XPO1B (Protein EXPORTIN 1B), Arabidopsis thaliana

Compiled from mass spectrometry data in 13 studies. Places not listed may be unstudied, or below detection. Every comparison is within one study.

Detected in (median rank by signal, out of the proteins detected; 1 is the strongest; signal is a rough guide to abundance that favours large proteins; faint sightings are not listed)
* root; rank 2900 of 6600 (5 studies, 2500 to 4000)
* seed; rank 3200 of 7800 (1 study)
* cultured cells; rank 2700 of 5100 (2 studies, 2400 to 3000)
* seedling; rank 3400 of 6000 (2 studies, 3300 to 3400)
* shoot; rank 3600 of 6100 (2 studies, 3400 to 3800)

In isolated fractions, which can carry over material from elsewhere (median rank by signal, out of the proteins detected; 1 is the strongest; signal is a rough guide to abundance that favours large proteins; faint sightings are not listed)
* seed, polysomes; rank 930 of 6400 (1 study)
* seed, monosomes; rank 1500 of 5900 (1 study)

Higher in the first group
* imbibed (48 h) vs after-ripened seeds, monosomal fraction, in seeds of Arabidopsis thaliana accession Cvi-0: 4.9-fold (n=3)
* var1-1 mutant vs wild type, under cold stress at 12 °C, in whole Arabidopsis thaliana plants: quantified only in var1 cold (n=3)
* carbon starvation vs control with carbon, in atg5 knockout, in Arabidopsis thaliana plants: 1.7-fold (n=4)
* nitrogen starvation vs control with nitrogen, in atg5 knockout, in Arabidopsis thaliana plants: 1.5-fold (n=4)
* carbon starvation vs control with carbon, in atg7 knockout, in Arabidopsis thaliana plants: 1.7-fold (n=4)
* carbon starvation vs control with carbon, in atg8 nine-gene mutant, in Arabidopsis thaliana plants: 1.6-fold (n=4)